# Proteins co-purifying with TRF2 in chromatin immunoprecipitation from crosslinked human U2OS cells

TRF2 (TERF2) is a core subunit of shelterin, the complex that binds double-stranded TTAGGG repeats and protects chromosome ends. Here, U2OS osteosarcoma cells, which maintain their telomeres by the recombination-based ALT pathway, were crosslinked with DSP and formaldehyde. Sonicated chromatin was then immunoprecipitated with an anti-TRF2 antibody, and the bound proteins were compared by label-free mass spectrometry with a control pull-down using non-specific rabbit IgG.

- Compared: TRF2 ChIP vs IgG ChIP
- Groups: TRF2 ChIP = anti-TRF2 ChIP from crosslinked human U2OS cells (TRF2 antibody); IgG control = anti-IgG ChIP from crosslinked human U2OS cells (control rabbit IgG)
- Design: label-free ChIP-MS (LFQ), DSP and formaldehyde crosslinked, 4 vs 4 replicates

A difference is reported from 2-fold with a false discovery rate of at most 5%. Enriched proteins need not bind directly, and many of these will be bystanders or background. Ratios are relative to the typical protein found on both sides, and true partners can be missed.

Of 536 proteins tested, 114 were enriched.

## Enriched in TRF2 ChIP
{"gene name": "TERF2", "fold": "3600x", "consistent replicates": "4/4"}
{"gene name": "FKBP4", "fold": "450x", "consistent replicates": "4/4"}
{"gene name": "ACD", "fold": "230x", "consistent replicates": "4/4"}
{"gene name": "KDM1A", "fold": "110x", "consistent replicates": "4/4"}
{"gene name": "LARS1", "fold": "100x", "consistent replicates": "4/4"}
{"gene name": "KIF15", "fold": "71x", "consistent replicates": "4/4"}
{"gene name": "ITPRID2", "fold": "55x", "consistent replicates": "4/4"}
{"gene name": "TMPO", "fold": "44x", "consistent replicates": "4/4"}
{"gene name": "PPP1CB", "fold": "30x", "consistent replicates": "4/4"}
{"gene name": "STOML2", "fold": "23x", "consistent replicates": "4/4"}
{"gene name": "MKI67", "fold": "16x", "consistent replicates": "4/4"}
{"gene name": "IGF2R", "fold": "12x", "consistent replicates": "4/4"}
{"gene name": "MCM7", "fold": "12x", "consistent replicates": "4/4"}
{"gene name": "CBX3", "fold": "9.9x", "consistent replicates": "4/4"}
{"gene name": "LMNB1", "fold": "9x", "consistent replicates": "4/4"}
{"gene name": "RPA1", "fold": "7.6x", "consistent replicates": "4/4"}
{"gene name": "RAD50", "fold": "7.4x", "consistent replicates": "4/4"}
{"gene name": "ADNP", "fold": "6.8x", "consistent replicates": "4/4"}
{"gene name": "EZHIP", "fold": "6.2x", "consistent replicates": "2/2"}
{"gene name": "SUPT5H", "fold": "5.9x", "consistent replicates": "4/4"}
{"gene name": "POLR2B", "fold": "4.9x", "consistent replicates": "4/4"}
{"gene name": "NSUN2", "fold": "4.3x", "consistent replicates": "4/4"}
{"gene name": "PRKDC", "fold": "4.3x", "consistent replicates": "4/4"}
{"gene name": "MSH6", "fold": "4.3x", "consistent replicates": "4/4"}
{"gene name": "PDS5A", "fold": "4.2x", "consistent replicates": "4/4"}
{"gene name": "LMNA", "fold": "4.1x", "consistent replicates": "4/4"}
{"gene name": "LBR", "fold": "3.7x", "consistent replicates": "4/4"}
{"gene name": "NUMA1", "fold": "3.6x", "consistent replicates": "4/4"}
{"gene name": "UHRF1", "fold": "3.4x", "consistent replicates": "4/4"}
{"gene name": "SNW1", "fold": "3.2x", "consistent replicates": "4/4"}
{"gene name": "RPS5", "fold": "3.1x", "consistent replicates": "4/4"}
{"gene name": "LMNB2", "fold": "3.1x", "consistent replicates": "4/4"}
{"gene name": "KIF23", "fold": "3x", "consistent replicates": "4/4"}
{"gene name": "NOSIP", "fold": "3x", "consistent replicates": "4/4"}
{"gene name": "TRIM28", "fold": "2.8x", "consistent replicates": "4/4"}
{"gene name": "MCM3", "fold": "2.7x", "consistent replicates": "4/4"}
{"gene name": "MCM4", "fold": "2.7x", "consistent replicates": "4/4"}
{"gene name": "RPL8", "fold": "2.7x", "consistent replicates": "4/4"}
{"gene name": "RPL27A", "fold": "2.6x", "consistent replicates": "4/4"}
{"gene name": "KPNA2", "fold": "2.6x", "consistent replicates": "4/4"}
{"gene name": "CHD4", "fold": "2.6x", "consistent replicates": "4/4"}
{"gene name": "XPO5", "fold": "2.6x", "consistent replicates": "4/4"}
{"gene name": "SUPT16H", "fold": "2.5x", "consistent replicates": "4/4"}
{"gene name": "SNRPB/SNRPN", "fold": "2.3x", "consistent replicates": "4/4"}
{"gene name": "SMC3", "fold": "2.3x", "consistent replicates": "3/3"}
{"gene name": "CSE1L", "fold": "2.2x", "consistent replicates": "4/4"}
{"gene name": "SUN2", "fold": "2.2x", "consistent replicates": "4/4"}
{"gene name": "RPS14", "fold": "2.1x", "consistent replicates": "4/4"}
{"gene name": "H4C1", "fold": "2.1x", "consistent replicates": "4/4"}
{"gene name": "RPS27A/UBC", "fold": "2.1x", "consistent replicates": "4/4"}
{"gene name": "MCM6", "fold": "2.1x", "consistent replicates": "4/4"}
{"gene name": "RECQL", "fold": "2.1x", "consistent replicates": "4/4"}
{"gene name": "TKT", "fold": "2x", "consistent replicates": "4/4"}
{"gene name": "DDX18", "fold": "2x", "consistent replicates": "4/4"}
{"gene name": "RRP12", "fold": "2x", "consistent replicates": "3/3"}
{"gene name": "RPL10L", "fold": "2x", "consistent replicates": "4/4"}

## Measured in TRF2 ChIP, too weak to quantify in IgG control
{"symbol": "TERF1", "replicates detected": "4/4"}
{"symbol": "SUMO3/SUMO4", "replicates detected": "4/4"}
{"symbol": "POT1", "replicates detected": "4/4"}
{"symbol": "DCLRE1B", "replicates detected": "4/4"}
{"symbol": "PPP1R10", "replicates detected": "4/4"}
{"symbol": "INCENP", "replicates detected": "4/4"}
{"symbol": "CEP44", "replicates detected": "4/4"}
{"symbol": "SLX4", "replicates detected": "4/4"}
{"symbol": "ERCC4", "replicates detected": "4/4"}
{"symbol": "OGA", "replicates detected": "4/4"}
{"symbol": "ORC1", "replicates detected": "4/4"}
{"symbol": "PROSER2", "replicates detected": "4/4"}
{"symbol": "SUMO1", "replicates detected": "4/4"}
{"symbol": "TXNRD1", "replicates detected": "4/4"}
{"symbol": "HMGB1/HMGB1P1", "replicates detected": "4/4"}
{"symbol": "TOX4", "replicates detected": "4/4"}
{"symbol": "RCOR1", "replicates detected": "4/4"}
{"symbol": "HMBOX1", "replicates detected": "4/4"}
{"symbol": "MTSS2", "replicates detected": "4/4"}
{"symbol": "NR2F2/NR2F1", "replicates detected": "4/4"}
{"symbol": "GPRIN1", "replicates detected": "4/4"}
{"symbol": "C4A/C4B", "replicates detected": "4/4"}
{"symbol": "NUP42", "replicates detected": "4/4"}
{"symbol": "TNKS1BP1", "replicates detected": "4/4"}
{"symbol": "EIF2A", "replicates detected": "4/4"}
{"symbol": "MACROH2A1", "replicates detected": "4/4"}
{"symbol": "MLLT10", "replicates detected": "4/4"}
{"symbol": "MAFK", "replicates detected": "4/4"}
{"symbol": "CDCA8", "replicates detected": "4/4"}
{"symbol": "GSE1", "replicates detected": "4/4"}
{"symbol": "ORC3", "replicates detected": "4/4"}
{"symbol": "LRWD1", "replicates detected": "4/4"}
{"symbol": "NBN", "replicates detected": "4/4"}
{"symbol": "NUSAP1", "replicates detected": "4/4"}
{"symbol": "ERCC1", "replicates detected": "4/4"}
{"symbol": "RUVBL1", "replicates detected": "4/4"}
{"symbol": "ORC2", "replicates detected": "4/4"}
{"symbol": "AURKB", "replicates detected": "4/4"}
{"symbol": "TOR1AIP1", "replicates detected": "4/4"}
{"symbol": "CDK9", "replicates detected": "4/4"}
{"symbol": "SLX4IP", "replicates detected": "4/4"}
{"symbol": "CLIC1", "replicates detected": "4/4"}
{"symbol": "PPP1CA", "replicates detected": "4/4"}
{"symbol": "WDR82", "replicates detected": "4/4"}
{"symbol": "RUVBL2", "replicates detected": "4/4"}
{"symbol": "RCOR3", "replicates detected": "4/4"}
{"symbol": "MIA2", "replicates detected": "4/4"}
{"symbol": "MRE11", "replicates detected": "4/4"}
{"symbol": "NPAT", "replicates detected": "4/4"}
{"symbol": "PIAS1", "replicates detected": "4/4"}
{"symbol": "ORC4", "replicates detected": "4/4"}
{"symbol": "YWHAQ", "replicates detected": "4/4"}
{"symbol": "SH2B1", "replicates detected": "4/4"}
{"symbol": "CTR9", "replicates detected": "4/4"}
{"symbol": "PIAS4", "replicates detected": "4/4"}
{"symbol": "HPRT1", "replicates detected": "4/4"}
{"symbol": "ZC3H4", "replicates detected": "4/4"}
{"symbol": "PDCD10", "replicates detected": "4/4"}

Beyond the bait, the shelterin subunits TERF1, ACD (TPP1) and POT1 are enriched or detected only with TRF2, as are known TRF2-recruited nucleases: Apollo (DCLRE1B) and the SLX4–XPF (ERCC4) complex. Nuclear lamina proteins such as lamin B1, lamin A/C, LBR and TMPO are also enriched. Because whole crosslinked chromatin is captured, some enriched proteins may be neighbours in chromatin rather than direct binding partners.